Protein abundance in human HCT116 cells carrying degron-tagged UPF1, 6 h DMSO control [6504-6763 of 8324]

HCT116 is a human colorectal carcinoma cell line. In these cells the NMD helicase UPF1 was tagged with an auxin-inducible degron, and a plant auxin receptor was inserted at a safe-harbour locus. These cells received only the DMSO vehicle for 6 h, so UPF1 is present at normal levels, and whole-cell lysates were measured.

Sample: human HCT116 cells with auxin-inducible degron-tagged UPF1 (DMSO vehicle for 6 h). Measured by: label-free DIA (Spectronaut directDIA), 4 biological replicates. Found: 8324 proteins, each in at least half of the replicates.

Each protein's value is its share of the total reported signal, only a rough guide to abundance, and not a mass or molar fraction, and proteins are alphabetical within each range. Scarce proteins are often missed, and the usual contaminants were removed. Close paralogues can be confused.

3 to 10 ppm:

| gene | protein name |
| --- | --- |
| ABCB6 | ATP-binding cassette sub-family B member 6 |
| ABHD2 | Monoacylglycerol lipase ABHD2 |
| ABL2 | Tyrosine-protein kinase ABL2 |
| ADAP1 | Arf-GAP with dual PH domain-containing protein 1 |
| AFAP1L1 | Actin filament-associated protein 1-like 1 |
| AMD1 | S-adenosylmethionine decarboxylase proenzyme |
| AMOTL2 | Angiomotin-like protein 2 |
| AMZ2 | Archaemetzincin-2 |
| ANGEL2 | Protein angel homolog 2 |
| ANKRD22 | Ankyrin repeat domain-containing protein 22 |
| AP4M1 | AP-4 complex subunit mu-1 |
| APC | Adenomatous polyposis coli protein |
| ASAP1 | Arf-GAP with SH3 domain, ANK repeat and PH domain-containing protein 1 |
| ASB3 | Ankyrin repeat and SOCS box protein 3 |
| AZI2 | 5-azacytidine-induced protein 2 |
| B3GLCT | Beta-1,3-glucosyltransferase |
| BCR | Breakpoint cluster region protein |
| BLOC1S4 | Biogenesis of lysosome-related organelles complex 1 subunit 4 |
| BRMS1L | Breast cancer metastasis-suppressor 1-like protein |
| BTRC | F-box/WD repeat-containing protein 1A |
| CABLES2 | CDK5 and ABL1 enzyme substrate 2 |
| CACHD1 | VWFA and cache domain-containing protein 1 |
| CACNB3 | Voltage-dependent L-type calcium channel subunit beta-3 |
| CALCOCO1 | Calcium-binding and coiled-coil domain-containing protein 1 |
| CAPN7 | Calpain-7 |
| CASP2 | Caspase-2 |
| CBX2 | Chromobox protein homolog 2 |
| CCND3 | G1/S-specific cyclin-D3 |
| CCNYL1 | Cyclin-Y-like protein 1 |
| CCP110 | Centriolar coiled-coil protein of 110 kDa |
| CDC45 | Cell division control protein 45 homolog |
| CENPU | Centromere protein U |
| CEP41 | Centrosomal protein of 41 kDa |
| CEP78 | Centrosomal protein of 78 kDa |
| CHSY1 | Chondroitin sulfate synthase 1 |
| CIR1 | Corepressor interacting with RBPJ 1 |
| CLCN2 | Chloride channel protein 2 |
| CLCN7 | H(+)/Cl(-) exchange transporter 7 |
| CLIP2 | CAP-Gly domain-containing linker protein 2 |
| CLK2 | Dual specificity protein kinase CLK2 |
| COQ10B | Coenzyme Q-binding protein COQ10 homolog B, mitochondrial |
| CORO2A | Coronin-2A |
| CRACD | Capping protein-inhibiting regulator of actin dynamics |
| CRADD | Death domain-containing protein CRADD |
| CRYM | Ketimine reductase mu-crystallin |
| CSPP1 | Centrosome and spindle pole-associated protein 1 |
| CUL7 | Cullin-7 |
| DCAF12 | DDB1- and CUL4-associated factor 12 |
| DENND11 | DENN domain-containing protein 11 |
| DHRS11 | Dehydrogenase/reductase SDR family member 11 |
| DIPK2A | Divergent protein kinase domain 2A |
| DIRAS1 | GTP-binding protein Di-Ras1 |
| DNAJB9 | DnaJ homolog subfamily B member 9 |
| DPF1 | Zinc finger protein neuro-d4 |
| EIF2AK3 | Eukaryotic translation initiation factor 2-alpha kinase 3 |
| FAAP20 | Fanconi anemia core complex-associated protein 20 |
| FAM171A1 | Protein FAM171A1 |
| FAM204A | Protein FAM204A |
| FAM3A | Protein FAM3A |
| FBXL12 | F-box/LRR-repeat protein 12 |
| FBXL19 | F-box/LRR-repeat protein 19 |
| FCHO2 | F-BAR domain only protein 2 |
| FDX2 | Ferredoxin-2, mitochondrial |
| FHL1 | Four and a half LIM domains protein 1 |
| FKRP | Ribitol 5-phosphate transferase FKRP |
| GAPDHP38 |  |
| GPATCH2 | G patch domain-containing protein 2 |
| GPBP1L1 | Vasculin-like protein 1 |
| GPN2 | GPN-loop GTPase 2 |
| GRTP1 | Growth hormone-regulated TBC protein 1 |
| GTSE1 | G2 and S phase-expressed protein 1 |
| H3BTX0 | PAXIP1-associated glutamate-rich protein 1 |
| HAUS5 | HAUS augmin-like complex subunit 5 |
| HDHD2 | Haloacid dehalogenase-like hydrolase domain-containing protein 2 |
| HLA-DRB1 | HLA class II histocompatibility antigen, DRB1 beta chain |
| HSPB8 | Heat shock protein beta-8 |
| HSPE1P6 |  |
| HUS1 | Checkpoint protein HUS1 |
| ICAM5 | Intercellular adhesion molecule 5 |
| ICE2 | Little elongation complex subunit 2 |
| IER3 | Radiation-inducible immediate-early gene IEX-1 |
| IFFO2 | Intermediate filament family orphan 2 |
| IL10RB | Interleukin-10 receptor subunit beta |
| ITGB1BP1 | Integrin beta-1-binding protein 1 |
| ITPKA | Inositol-trisphosphate 3-kinase A |
| KCTD2 | BTB/POZ domain-containing protein KCTD2 |
| KCTD9 | BTB/POZ domain-containing protein KCTD9 |
| KDM5A | Lysine-specific demethylase 5A |
| KIAA0586 | Protein TALPID3 |
| KLHL18 | Kelch-like protein 18 |
| KLHL26 | Kelch-like protein 26 |
| LAMC2 | Laminin subunit gamma-2 |
| LETMD1 | LETM1 domain-containing protein 1 |
| LIG4 | DNA ligase 4 |
| LMF1 | Lipase maturation factor 1 |
| LRR1 | Leucine-rich repeat protein 1 |
| LRRC42 | Leucine-rich repeat-containing protein 42 |
| MAFK | Transcription factor MafK |
| MANBAL | Protein MANBAL |
| MAP4K2 | Mitogen-activated protein kinase kinase kinase kinase 2 |
| MARVELD3 | MARVEL domain-containing protein 3 |
| MCEE | Methylmalonyl-CoA epimerase, mitochondrial |
| MCUB | Calcium uniporter regulatory subunit MCUb, mitochondrial |
| MED26 | Mediator of RNA polymerase II transcription subunit 26 |
| MEST | Mesoderm-specific transcript homolog protein |
| METTL21A | Protein N-lysine methyltransferase METTL21A |
| METTL2A | tRNA N(3)-cytidine methyltransferase METTL2A |
| METTL9 | Protein-L-histidine N-pros-methyltransferase |
| MEX3C | RNA-binding E3 ubiquitin-protein ligase MEX3C |
| MEX3D | RNA-binding protein MEX3D |
| MKRN1 | E3 ubiquitin-protein ligase makorin-1 |
| MON1B | Vacuolar fusion protein MON1 homolog B |
| MPV17 | Mitochondrial inner membrane protein Mpv17 |
| MRTFA | Myocardin-related transcription factor A |
| MSX1 | Homeobox protein MSX-1 |
| MTIF3 | Translation initiation factor IF-3, mitochondrial |
| MTM1 | Myotubularin |
| MYBL2 | Myb-related protein B |
| MZT1 | Mitotic-spindle organizing protein 1 |
| N4BP2L2 | NEDD4-binding protein 2-like 2 |
| N6AMT1 |  |
| NAAA | N-acylethanolamine-hydrolyzing acid amidase |
| NBDY | Negative regulator of P-body association |
| NBL1 | Neuroblastoma suppressor of tumorigenicity 1 |
| NDOR1 | NADPH-dependent diflavin oxidoreductase 1 |
| NEMP1 | Nuclear envelope integral membrane protein 1 |
| NES | Nestin |
| NFATC1 | Nuclear factor of activated T-cells, cytoplasmic 1 |
| NFIX | Nuclear factor 1 X-type |
| NFKBIE | NF-kappa-B inhibitor epsilon |
| NISCH | Nischarin |
| NSUN6 | tRNA (cytosine(72)-C(5))-methyltransferase NSUN6 |
| NT5C3B | 7-methylguanosine phosphate-specific 5'-nucleotidase |
| OPTN | Optineurin |
| OSTM1 | Osteopetrosis-associated transmembrane protein 1 |
| P2RX4 | P2X purinoceptor 4 |
| PABIR1 | PPP2R1A-PPP2R2A-interacting phosphatase regulator 1 |
| PACS1 | Phosphofurin acidic cluster sorting protein 1 |
| PAK6 | Serine/threonine-protein kinase PAK 6 |
| PAN3 | PAN2-PAN3 deadenylation complex subunit PAN3 |
| PDK1 | [Pyruvate dehydrogenase (acetyl-transferring)] kinase isozyme 1, mitochondrial |
| PECR | Peroxisomal trans-2-enoyl-CoA reductase |
| PEX13 | Peroxisomal membrane protein PEX13 |
| PIAS4 | E3 SUMO-protein ligase PIAS4 |
| PIGO | GPI ethanolamine phosphate transferase 3, catalytic subunit |
| PIKFYVE | 1-phosphatidylinositol 3-phosphate 5-kinase |
| PLA2G4A | Cytosolic phospholipase A2 |
| PLPP6 | Polyisoprenoid diphosphate/phosphate phosphohydrolase PLPP6 |
| POLR3H | DNA-directed RNA polymerase III subunit RPC8 |
| POP5 | Ribonuclease P/MRP protein subunit POP5 |
| PPP1R21 | Protein phosphatase 1 regulatory subunit 21 |
| PRDM4 | PR domain zinc finger protein 4 |
| PRICKLE3 | Prickle planar cell polarity protein 3 |
| PRKAG2 | 5'-AMP-activated protein kinase subunit gamma-2 |
| PRKCA | Protein kinase C alpha type |
| PRMT7 | Protein arginine N-methyltransferase 7 |
| PRR14 | Proline-rich protein 14 |
| PRR14L | Protein PRR14L |
| PSEN2 | Presenilin-2 |
| PTOV1 | Prostate tumor-overexpressed gene 1 protein |
| PTPN13 | Tyrosine-protein phosphatase non-receptor type 13 |
| RAB27A | Ras-related protein Rab-27A |
| RABGAP1L | Rab GTPase-activating protein 1-like |
| RABGEF1 | Rab5 GDP/GTP exchange factor |
| RANBP6 | Ran-binding protein 6 |
| RASSF1 | Ras association domain-containing protein 1 |
| RBM23 | Probable RNA-binding protein 23 |
| REL | Proto-oncogene c-Rel |
| REST | RE1-silencing transcription factor |
| RFLNB | Refilin-B |
| RICTOR | Rapamycin-insensitive companion of mTOR |
| RLIM | E3 ubiquitin-protein ligase RLIM |
| RNF123 | E3 ubiquitin-protein ligase RNF123 |
| RNF13 | E3 ubiquitin-protein ligase RNF13 |
| RNF25 | E3 ubiquitin-protein ligase RNF25 |
| RNF34 | E3 ubiquitin-protein ligase RNF34 |
| RNF41 | E3 ubiquitin-protein ligase NRDP1 |
| RNPC3 | RNA-binding region-containing protein 3 |
| ROGDI | Protein rogdi homolog |
| RXRA | Retinoic acid receptor RXR-alpha |
| RYBP | RING1 and YY1-binding protein |
| SCAP | Sterol regulatory element-binding protein cleavage-activating protein |
| SEMA3C | Semaphorin-3C |
| SEMA3F | Semaphorin-3F |
| SIK2 | Serine/threonine-protein kinase SIK2 |
| SIPA1L3 | Signal-induced proliferation-associated 1-like protein 3 |
| SKP2 | S-phase kinase-associated protein 2 |
| SLC12A6 | Solute carrier family 12 member 6 |
| SLC25A21 | Mitochondrial 2-oxodicarboxylate carrier |
| SLC38A7 | Sodium-coupled neutral amino acid transporter 7 |
| SLC39A1 | Zinc transporter ZIP1 |
| SLC39A3 | Zinc transporter ZIP3 |
| SLC7A11 | Cystine/glutamate transporter |
| SMAP2 | Stromal membrane-associated protein 2 |
| SMARCA2 | SWI/SNF-related matrix-associated actin-dependent regulator of chromatin subfamily A member 2 |
| SMARCAL1 | SWI/SNF-related matrix-associated actin-dependent regulator of chromatin subfamily A-like protein 1 |
| SMG5 | Nonsense-mediated mRNA decay factor SMG5 |
| SMG6 | Telomerase-binding protein EST1A |
| SNX13 | Sorting nexin-13 |
| SNX14 | Sorting nexin-14 |
| SPRYD3 | SPRY domain-containing protein 3 |
| STAMBPL1 | AMSH-like protease |
| SUPT20H | Transcription factor SPT20 homolog |
| SUV39H2 | Histone-lysine N-methyltransferase SUV39H2 |
| SYNE1 | Nesprin-1 |
| TADA2B | Transcriptional adapter 2-beta |
| TAF5L | TAF5-like RNA polymerase II p300/CBP-associated factor-associated factor 65 kDa subunit 5L |
| TANC2 | Protein TANC2 |
| TBL1X | F-box-like/WD repeat-containing protein TBL1X |
| TCF3 | Transcription factor E2-alpha |
| TENT2 | Poly(A) RNA polymerase GLD2 |
| TERF1 | Telomeric repeat-binding factor 1 |
| TGFBRAP1 | Transforming growth factor-beta receptor-associated protein 1 |
| TIFA | TRAF-interacting protein with FHA domain-containing protein A |
| TIMP2 | Metalloproteinase inhibitor 2 |
| TLK1 | Serine/threonine-protein kinase tousled-like 1 |
| TLK2 | Serine/threonine-protein kinase tousled-like 2 |
| TMEM127 | Transmembrane protein 127 |
| TMEM14DP | Transmembrane protein 14DP |
| TMEM164 | Transmembrane protein 164 |
| TMEM39B | Transmembrane protein 39B |
| TMEM67 | Meckelin |
| TMEM87B | Transmembrane protein 87B |
| TNFAIP2 | Tumor necrosis factor alpha-induced protein 2 |
| TNIP1 | TNFAIP3-interacting protein 1 |
| TRAM2 | Translocating chain-associated membrane protein 2 |
| TRAPPC13 | Trafficking protein particle complex subunit 13 |
| TRIM3 | Tripartite motif-containing protein 3 |
| TRIM41 | E3 ubiquitin-protein ligase TRIM41 |
| TRIM44 | Tripartite motif-containing protein 44 |
| TSPAN15 | Tetraspanin-15 |
| TTC39C | Tetratricopeptide repeat protein 39C |
| TUBGCP6 | Gamma-tubulin complex component 6 |
| TXNL4B | Thioredoxin-like protein 4B |
| UBXN8 | UBX domain-containing protein 8 |
| UEVLD | Ubiquitin-conjugating enzyme E2 variant 3 |
| UIMC1 | BRCA1-A complex subunit RAP80 |
| ULK3 | Serine/threonine-protein kinase ULK3 |
| USP43 | Ubiquitin carboxyl-terminal hydrolase 43 |
| UVSSA | UV-stimulated scaffold protein A |
| VPS13B | Intermembrane lipid transfer protein VPS13B |
| VPS8 | Vacuolar protein sorting-associated protein 8 homolog |
| WASF1 | Actin-binding protein WASF1 |
| WDCP | WD repeat and coiled-coil-containing protein |
| WDR37 | WD repeat-containing protein 37 |
| WDTC1 | WD and tetratricopeptide repeats protein 1 |
| WIPF3 | WAS/WASL-interacting protein family member 3 |
| WWP1 | NEDD4-like E3 ubiquitin-protein ligase WWP1 |
| XYLT2 | Xylosyltransferase 2 |
| YAE1 | Protein YAE1 homolog |
| ZC3H10 | Zinc finger CCCH domain-containing protein 10 |
| ZFP36L2 | mRNA decay activator protein ZFP36L2 |
| ZFYVE21 | Zinc finger FYVE domain-containing protein 21 |
| ZMIZ2 | Zinc finger MIZ domain-containing protein 2 |
| ZNF318 | Zinc finger protein 318 |
| ZNF420 | Zinc finger protein 420 |
| ZNF564 | Zinc finger protein 564 |
| ZNF770 | Zinc finger protein 770 |
| ZNF780A | Zinc finger protein 780A |
| ZNHIT1 | Zinc finger HIT domain-containing protein 1 |